Whole-cell proteome of Saccharomyces cerevisiae grown under carbon or nitrogen limitation (1 to 251 of 3274)

Budding yeast cultures were grown in a range of carbon- and nitrogen-limited media chosen to give different steady growth rates. Whole cells were lysed, and the extracted proteins were digested with trypsin for mass spectrometry. This page pools all growth conditions into one overall picture of what the yeast cell contains.

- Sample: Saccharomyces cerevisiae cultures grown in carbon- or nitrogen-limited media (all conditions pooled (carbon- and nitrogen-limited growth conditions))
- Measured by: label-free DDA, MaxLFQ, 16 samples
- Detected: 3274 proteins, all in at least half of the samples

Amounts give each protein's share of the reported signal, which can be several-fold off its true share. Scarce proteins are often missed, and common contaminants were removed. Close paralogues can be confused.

- TDH3 (Glyceraldehyde-3-phosphate dehydrogenase 3): 23000 ppm
- PDC1 (Pyruvate decarboxylase isozyme 1): 19000 ppm
- ENO2 (Enolase 2): 12000 ppm
- CDC19 (Pyruvate kinase 1): 11000 ppm
- ADH1 (Alcohol dehydrogenase 1): 11000 ppm
- PGK1 (Phosphoglycerate kinase): 8800 ppm
- FBA1 (Fructose-bisphosphate aldolase): 8000 ppm
- SSA1 (Heat shock protein SSA1): 6700 ppm
- RPS0B (Small ribosomal subunit protein uS2B): 6700 ppm
- RPL8B (Large ribosomal subunit protein eL8B): 6600 ppm
- RPL1B/RPL1A (Large ribosomal subunit protein uL1B): 6300 ppm
- AHP1 (Peroxiredoxin AHP1): 6300 ppm
- RPP0 (Large ribosomal subunit protein uL10): 5700 ppm
- GPM1 (Phosphoglycerate mutase 1): 5700 ppm
- ACT1 (Actin): 5500 ppm
- TPI1 (Triosephosphate isomerase): 5500 ppm
- RPL12B/RPL12A (Large ribosomal subunit protein uL11B): 5400 ppm
- EFT1 (Elongation factor 2): 5400 ppm
- HSC82 (ATP-dependent molecular chaperone HSC82): 5300 ppm
- TEF1 (Elongation factor 1-alpha): 5300 ppm
- RPL30 (Large ribosomal subunit protein eL30): 5300 ppm
- BMH1 (Protein BMH1): 5200 ppm
- RPL15A (Large ribosomal subunit protein eL15A): 5200 ppm
- TIF1 (ATP-dependent RNA helicase eIF4A): 4900 ppm
- ASC1 (Small ribosomal subunit protein RACK1): 4900 ppm
- RPL13B (Large ribosomal subunit protein eL13B): 4900 ppm
- ALD6 (Magnesium-activated aldehyde dehydrogenase, cytosolic): 4900 ppm
- RPL33A (Large ribosomal subunit protein eL33A): 4800 ppm
- RPS21B (Small ribosomal subunit protein eS21B): 4700 ppm
- GND1 (6-phosphogluconate dehydrogenase, decarboxylating 1): 4700 ppm
- HOM2 (Aspartate-semialdehyde dehydrogenase): 4700 ppm
- SOD1 (Superoxide dismutase [Cu-Zn]): 4700 ppm
- RPP1A (Large ribosomal subunit protein P1A): 4600 ppm
- MET6 (5-methyltetrahydropteroyltriglutamate--homocysteine methyltransferase): 4600 ppm
- RPS31 (Ubiquitin-ribosomal protein eS31 fusion protein): 4500 ppm
- PGI1 (Glucose-6-phosphate isomerase): 4400 ppm
- SAM2 (S-adenosylmethionine synthase 2): 4400 ppm
- RPL14B/RPL14A (Large ribosomal subunit protein eL14B): 4400 ppm
- RPS5 (Small ribosomal subunit protein uS7): 4300 ppm
- RPL25 (Large ribosomal subunit protein uL23): 4300 ppm
- SSA2 (Heat shock protein SSA2): 4300 ppm
- RPP2B (Large ribosomal subunit protein P2B): 4200 ppm
- RPS9B/RPS9A (Small ribosomal subunit protein uS4B): 4200 ppm
- RPL4A (Large ribosomal subunit protein uL4A): 4100 ppm
- RPL3 (Large ribosomal subunit protein uL3): 4100 ppm
- RPL6A (Large ribosomal subunit protein eL6A): 4100 ppm
- SAH1 (Adenosylhomocysteinase): 4100 ppm
- EFB1 (Elongation factor 1-beta): 4000 ppm
- PYK2 (Pyruvate kinase 2): 3900 ppm
- RPP2A (Large ribosomal subunit protein P2A): 3900 ppm
- PMA1 (Plasma membrane ATPase 1): 3800 ppm
- RPL20B/RPL20A (Large ribosomal subunit protein eL20B): 3700 ppm
- RPS4B/RPS4A (Small ribosomal subunit protein eS4B): 3600 ppm
- ILV5 (Ketol-acid reductoisomerase, mitochondrial): 3600 ppm
- CPR1 (Peptidyl-prolyl cis-trans isomerase): 3600 ppm
- SSB1 (Ribosome-associated molecular chaperone SSB1): 3600 ppm
- RPL21A (Large ribosomal subunit protein eL21A): 3500 ppm
- TSA1 (Peroxiredoxin TSA1): 3500 ppm
- RPL7A (Large ribosomal subunit protein uL30A): 3400 ppm
- RPL16A (Large ribosomal subunit protein uL13A): 3400 ppm
- RPS12 (Small ribosomal subunit protein eS12): 3300 ppm
- RPS14A (Small ribosomal subunit protein uS11A): 3300 ppm
- ARG1 (Argininosuccinate synthase): 3300 ppm
- ADO1 (Adenosine kinase): 3300 ppm
- RPL2B/RPL2A (Large ribosomal subunit protein uL2B): 3300 ppm
- GPP1 (Glycerol-1-phosphate phosphohydrolase 1): 3200 ppm
- ASN1 (Asparagine synthetase [glutamine-hydrolyzing] 1): 3200 ppm
- RPS15 (Small ribosomal subunit protein uS19): 3200 ppm
- ZEO1 (Protein ZEO1): 3200 ppm
- URA3 (Orotidine 5'-phosphate decarboxylase): 3200 ppm
- IPP1 (Inorganic pyrophosphatase): 3200 ppm
- TMA19 (Translationally-controlled tumor protein homolog): 3100 ppm
- GDH1 (NADP-specific glutamate dehydrogenase 1): 3100 ppm
- RPL17B (Large ribosomal subunit protein uL22B): 3100 ppm
- HSP60 (Heat shock protein 60, mitochondrial): 3100 ppm
- RPS3 (Small ribosomal subunit protein uS3): 3100 ppm
- ARO4 (Phospho-2-dehydro-3-deoxyheptonate aldolase, tyrosine-inhibited): 3000 ppm
- RPS6B/RPS6A (Small ribosomal subunit protein eS6B): 3000 ppm
- RPS20 (Small ribosomal subunit protein uS10): 3000 ppm
- RPS16B/RPS16A (Small ribosomal subunit protein uS9B): 3000 ppm
- RPS11B/RPS11A (Small ribosomal subunit protein uS17B): 3000 ppm
- TDH2 (Glyceraldehyde-3-phosphate dehydrogenase 2): 3000 ppm
- RPL36B (Large ribosomal subunit protein eL36B): 2900 ppm
- CPA2 (Carbamoyl phosphate synthase arginine-specific large chain): 2900 ppm
- FAS2 (Fatty acid synthase subunit alpha): 2900 ppm
- YEF3 (Elongation factor 3A): 2900 ppm
- RPS1B (Small ribosomal subunit protein eS1B): 2900 ppm
- SSE1 (Heat shock protein homolog SSE1): 2800 ppm
- HOM3 (Aspartokinase): 2800 ppm
- FPR1 (FK506-binding protein 1): 2800 ppm
- RPS2 (Small ribosomal subunit protein uS5): 2800 ppm
- RPL6B (Large ribosomal subunit protein eL6B): 2800 ppm
- TKL1 (Transketolase 1): 2700 ppm
- RPS28A (Small ribosomal subunit protein eS28A): 2700 ppm
- RPS19B/RPS19A (Small ribosomal subunit protein eS19B): 2700 ppm
- ADK1 (Adenylate kinase): 2700 ppm
- RPL10 (Large ribosomal subunit protein uL16): 2700 ppm
- GLN1 (Glutamine synthetase): 2700 ppm
- RPL5 (Large ribosomal subunit protein uL18): 2700 ppm
- RPL19B/RPL19A (Large ribosomal subunit protein eL19): 2600 ppm
- BAT2 (Branched-chain-amino-acid aminotransferase, cytosolic): 2600 ppm
- RPL9A (Large ribosomal subunit protein uL6A): 2600 ppm
- HXK2 (Hexokinase-2): 2500 ppm
- PFK1 (ATP-dependent 6-phosphofructokinase subunit alpha): 2500 ppm
- RPS18B/RPS18A (Small ribosomal subunit protein uS13B): 2500 ppm
- REE1 (Regulation of enolase protein 1): 2500 ppm
- RPL35B/RPL35A (Large ribosomal subunit protein uL29B): 2500 ppm
- RPS13 (Small ribosomal subunit protein uS15): 2500 ppm
- SSC1 (Import motor subunit, mitochondrial): 2500 ppm
- MMF1 (Protein MMF1, mitochondrial): 2500 ppm
- HYP2 (Eukaryotic translation initiation factor 5A-1): 2400 ppm
- RPL16B (Large ribosomal subunit protein uL13B): 2400 ppm
- RPL18B/RPL18A (Large ribosomal subunit protein eL18B): 2400 ppm
- RPL11B/RPL11A (Large ribosomal subunit protein uL5B): 2300 ppm
- HXK1 (Hexokinase-1): 2300 ppm
- TRX1 (Thioredoxin-1): 2300 ppm
- RPS22B/RPS22A (Small ribosomal subunit protein uS8B): 2300 ppm
- RPS7A (Small ribosomal subunit protein eS7A): 2300 ppm
- PSA1 (Mannose-1-phosphate guanyltransferase): 2300 ppm
- RPL28 (Large ribosomal subunit protein uL15): 2300 ppm
- TY1B-ER1 (Transposon Ty1-ER1 Gag-Pol polyprotein): 2200 ppm
- HOM6 (Homoserine dehydrogenase): 2200 ppm
- YHB1 (Flavohemoprotein): 2200 ppm
- FAS1 (Fatty acid synthase subunit beta): 2200 ppm
- RPS27B/RPS27A (Small ribosomal subunit protein eS27B): 2200 ppm
- ARF1 (ADP-ribosylation factor 1): 2200 ppm
- PYC2 (Pyruvate carboxylase 2): 2200 ppm
- RPS17B/RPS17A (Small ribosomal subunit protein eS17B): 2200 ppm
- PAB1 (Polyadenylate-binding protein, cytoplasmic and nuclear): 2100 ppm
- MET17 (Homocysteine/cysteine synthase): 2100 ppm
- RPS10A (Small ribosomal subunit protein eS10A): 2100 ppm
- RPL34A/RPL34B (Large ribosomal subunit protein eL34A): 2000 ppm
- ERG20 (Farnesyl pyrophosphate synthase): 2000 ppm
- PET9 (ADP,ATP carrier protein 2): 2000 ppm
- POR1 (Non-selective voltage-gated ion channel 1): 2000 ppm
- LYS9 (Saccharopine dehydrogenase [NADP(+), L-glutamate-forming]): 2000 ppm
- RPL27B/RPL27A (Large ribosomal subunit protein eL27B): 2000 ppm
- TAL1 (Transaldolase): 2000 ppm
- RPL23B/RPL23A (Large ribosomal subunit protein uL14B): 2000 ppm
- RNR4 (Ribonucleoside-diphosphate reductase small chain 2): 2000 ppm
- NTF2 (Nuclear transport factor 2): 2000 ppm
- ARO8 (Aromatic/aminoadipate aminotransferase 1): 1900 ppm
- SHM1 (Serine hydroxymethyltransferase, mitochondrial): 1900 ppm
- CYS3 (Cystathionine gamma-lyase): 1800 ppm
- ARG4 (Argininosuccinate lyase): 1800 ppm
- THR4 (Threonine synthase): 1800 ppm
- VMA1 (V-type proton ATPase catalytic subunit A): 1800 ppm
- TEF4 (Elongation factor 1-gamma 2): 1700 ppm
- ENO1 (Enolase 1): 1700 ppm
- VMA2 (V-type proton ATPase subunit B): 1700 ppm
- RPS7B (Small ribosomal subunit protein eS7B): 1700 ppm
- SHM2 (Serine hydroxymethyltransferase, cytosolic): 1700 ppm
- RPL26B (Large ribosomal subunit protein uL24B): 1700 ppm
- RPL31A (Large ribosomal subunit protein eL31A): 1700 ppm
- PFK2 (ATP-dependent 6-phosphofructokinase subunit beta): 1600 ppm
- PDI1 (Protein disulfide-isomerase): 1600 ppm
- ACS2 (Acetyl-coenzyme A synthetase 2): 1600 ppm
- RPS8B/RPS8A (Small ribosomal subunit protein eS8B): 1600 ppm
- GLY1 (Low specificity L-threonine aldolase): 1500 ppm
- RTN1 (Reticulon-like protein 1): 1500 ppm
- URA2 (Multifunctional protein URA2): 1500 ppm
- GUA1 (GMP synthase [glutamine-hydrolyzing]): 1500 ppm
- AAT2 (Aspartate aminotransferase, cytoplasmic): 1500 ppm
- RPS26A/RPS26B (Small ribosomal subunit protein eS26A): 1500 ppm
- ASN2 (Asparagine synthetase [glutamine-hydrolyzing] 2): 1500 ppm
- TRP5 (Tryptophan synthase): 1500 ppm
- ECM33 (Cell wall protein ECM33): 1400 ppm
- HIS1 (ATP phosphoribosyltransferase): 1400 ppm
- SEC53 (Phosphomannomutase): 1400 ppm
- ARG7 (Arginine biosynthesis bifunctional protein ArgJ, mitochondrial): 1400 ppm
- VMA4 (V-type proton ATPase subunit E): 1400 ppm
- YMR226C (NADP-dependent 3-hydroxy acid dehydrogenase): 1400 ppm
- PHO88 (SRP-independent targeting protein 3): 1300 ppm
- LYS21 (Homocitrate synthase, mitochondrial): 1300 ppm
- ERG10 (Acetyl-CoA acetyltransferase): 1300 ppm
- HTB2 (Histone H2B.2): 1300 ppm
- ADE3 (C-1-tetrahydrofolate synthase, cytoplasmic): 1300 ppm
- RPL24A (Large ribosomal subunit protein eL24A): 1300 ppm
- ARO2 (Chorismate synthase ARO2): 1300 ppm
- RPL43B/RPL43A (Large ribosomal subunit protein eL43B): 1300 ppm
- SUB2 (ATP-dependent RNA helicase SUB2): 1200 ppm
- DYS1 (Deoxyhypusine synthase): 1200 ppm
- ERG6 (Sterol 24-C-methyltransferase ERG6): 1200 ppm
- PRO3 (Pyrroline-5-carboxylate reductase): 1200 ppm
- YPT7 (Ypt/Rab-type GTPase YPT7): 1200 ppm
- RNR2 (Ribonucleoside-diphosphate reductase small chain 1): 1200 ppm
- RPL32 (Large ribosomal subunit protein eL32): 1200 ppm
- HSP10 (10 kDa heat shock protein, mitochondrial): 1200 ppm
- TPM1 (Tropomyosin-1): 1200 ppm
- VPS3 (Vacuolar protein sorting-associated protein 3): 1200 ppm, found in 13 of 16
- HSP82 (ATP-dependent molecular chaperone HSP82): 1200 ppm
- HIS4 (Histidine biosynthesis trifunctional protein): 1100 ppm
- SPE3 (Spermidine synthase SPE3): 1100 ppm
- RIB3 (3,4-dihydroxy-2-butanone 4-phosphate synthase): 1100 ppm
- KAP123 (Importin subunit beta-4): 1100 ppm
- LEU4 (2-isopropylmalate synthase): 1100 ppm
- RLI1 (Translation initiation factor RLI1): 1100 ppm
- FUR1 (Uracil phosphoribosyltransferase): 1100 ppm
- HHF1 (Histone H4): 1100 ppm
- SSZ1 (Ribosome-associated complex subunit SSZ1): 1100 ppm
- CDC48 (Cell division control protein 48): 1100 ppm
- PIL1 (Sphingolipid long chain base-responsive protein PIL1): 1100 ppm
- IMD3 (Inosine-5'-monophosphate dehydrogenase 3): 1100 ppm
- YOP1 (Protein YOP1): 1100 ppm
- GUK1 (Guanylate kinase): 1100 ppm
- NCE102 (Non-classical export protein 2): 1100 ppm
- HCH1 (Hsp90 co-chaperone HCH1): 1100 ppm
- COF1 (Cofilin): 1100 ppm
- ACC1 (Acetyl-CoA carboxylase): 1100 ppm
- RPS24B/RPS24A (Small ribosomal subunit protein eS24B): 1100 ppm
- SAM1 (S-adenosylmethionine synthase 1): 1100 ppm
- KAR2 (Endoplasmic reticulum chaperone BiP): 1100 ppm
- IDH2 (Isocitrate dehydrogenase [NAD] subunit 2, mitochondrial): 1100 ppm
- PAA1 (Polyamine N-acetyltransferase 1): 1000 ppm
- TRP2 (Anthranilate synthase component 1): 1000 ppm
- BMH2 (Protein BMH2): 1000 ppm
- ARA1 (D-arabinose dehydrogenase [NAD(P)+] heavy chain): 1000 ppm
- TRX2 (Thioredoxin-2): 1000 ppm
- APT1 (Adenine phosphoribosyltransferase 1): 1000 ppm
- PUP2 (Proteasome subunit alpha type-5): 1000 ppm
- LYS2 (L-2-aminoadipate reductase): 990 ppm
- TRP3 (Multifunctional tryptophan biosynthesis protein): 990 ppm
- APA1 (Protein APA1): 990 ppm
- ATP2 (ATP synthase subunit beta, mitochondrial): 970 ppm
- LYS12 (Homoisocitrate dehydrogenase, mitochondrial): 960 ppm
- RPL37A (Large ribosomal subunit protein eL37A): 960 ppm
- GUS1 (Glutamate--tRNA ligase, cytoplasmic): 960 ppm
- ARG5,6 (Protein ARG5,6, mitochondrial): 950 ppm
- IDP1 (Isocitrate dehydrogenase [NADP], mitochondrial): 950 ppm
- RPN2 (26S proteasome regulatory subunit RPN2): 940 ppm
- ATP1 (ATP synthase subunit alpha, mitochondrial): 940 ppm
- RPL8A (Large ribosomal subunit protein eL8A): 930 ppm, found in 15 of 16
- BNA1 (3-hydroxyanthranilate 3,4-dioxygenase): 930 ppm
- DUG1 (Cys-Gly metallodipeptidase DUG1): 920 ppm
- CMD1 (Calmodulin): 920 ppm
- ERG13 (Hydroxymethylglutaryl-CoA synthase): 910 ppm
- RPS23B/RPS23A (Small ribosomal subunit protein uS12B): 910 ppm
- SAR1 (Small COPII coat GTPase SAR1): 910 ppm
- GAS1 (1,3-beta-glucanosyltransferase GAS1): 910 ppm
- SSS1 (Protein transport protein SSS1): 900 ppm
- GGC1 (Mitochondrial GTP/GDP carrier protein 1): 890 ppm
- ARO1 (Pentafunctional AROM polypeptide): 890 ppm
- RPL36A (Large ribosomal subunit protein eL36A): 880 ppm, found in 15 of 16
- DOP1 (Protein DOP1): 880 ppm
- GIS2 (Zinc finger protein GIS2): 880 ppm
- SGT2 (Small glutamine-rich tetratricopeptide repeat-containing protein 2): 880 ppm
- ACO2 (Homocitrate dehydratase, mitochondrial): 870 ppm
- ADE6 (Phosphoribosylformylglycinamidine synthase): 860 ppm
- NOP1 (rRNA 2'-O-methyltransferase fibrillarin): 860 ppm
- RPS1A (Small ribosomal subunit protein eS1A): 850 ppm
- SHB17 (Sedoheptulose 1,7-bisphosphatase): 840 ppm

Glycolytic and fermentative enzymes lead the list (GAPDH TDH3, pyruvate decarboxylase PDC1, enolase ENO2, pyruvate kinase CDC19, alcohol dehydrogenase ADH1), followed closely by many ribosomal proteins and translation factors such as EF-1α and EF-2. Ribosome content rises with growth rate in yeast, so the ribosomal protein ranks here are an average over conditions with quite different ribosome levels.